Saccharomyces cerevisiae GFD1 – mRNA transport factor GFD1

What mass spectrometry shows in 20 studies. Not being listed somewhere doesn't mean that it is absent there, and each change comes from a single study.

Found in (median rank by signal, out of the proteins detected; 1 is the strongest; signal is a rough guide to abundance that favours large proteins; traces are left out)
  cultured cells — #2200 of 4000 (12 studies, middle half 1800 to 2300)

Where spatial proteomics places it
  cytosol — yeast cells

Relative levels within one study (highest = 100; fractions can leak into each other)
  fractions of cultured cells: 30 kDa filter retentate 100, 50 kDa filter retentate 33, 100 kDa filter retentate 16
  fractions of cultured cells: 78,000 g pellet 100, 6,000 g pellet 81, 12,000 g pellet 61, 1,000 g pellet 55, down to cytosol 36

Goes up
  42 °C for 60 min vs 25 °C, Hsf1-depleted Msn2/4-deleted cells, in Saccharomyces cerevisiae cells: 2.4× (n=3)
  Hsf1 depletion with Msn2/Msn4 deletion vs wild type, at 42 °C for 60 min, in Saccharomyces cerevisiae cells: 2.1× (n=3)
  atg13 pho81 double deletion vs wild type, both under nitrogen starvation, in Saccharomyces cerevisiae W303-derived yeast cells: 1.9× (n=3)
  prior heat shock vs no heat shock, 1 h glucose starvation, in haploid Saccharomyces cerevisiae cells grown in SCD medium: 1.5× (n=4)

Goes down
  tunicamycin (4 h) vs untreated, in wild-type Saccharomyces cerevisiae cells grown in SCD medium: 1.7× (n=4)
  Zeocin vs untreated, in wild-type cells, in chromatin fraction of alpha-factor G1-arrested Saccharomyces cerevisiae cells: 1.3× (n=3)
  desiccated and rehydrated soluble fraction vs total lysate, in clarified lysate of Saccharomyces cerevisiae BY4742 cells from log-phase culture: 1.7× (n=3)

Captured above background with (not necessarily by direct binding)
  TurboID-V5-Rts3 vs TurboID-V5-Envy, in streptavidin pull-downs from biotin-labelled Saccharomyces cerevisiae cells treated with rapamycin (200 ng/ml, 30 min): 2.5× (n=3)

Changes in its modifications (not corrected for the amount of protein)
  S106 phosphorylation (Q04839): nitrogen starvation vs exponential growth, wild type, in Saccharomyces cerevisiae wild-type cells grown in synthetic dextrose complete medium: 1.9× higher (n=6)
  T184 phosphorylation (Q04839): starvation vs exponential growth, in Saccharomyces cerevisiae BY4741 cells: quantified only in Exponential (n=2)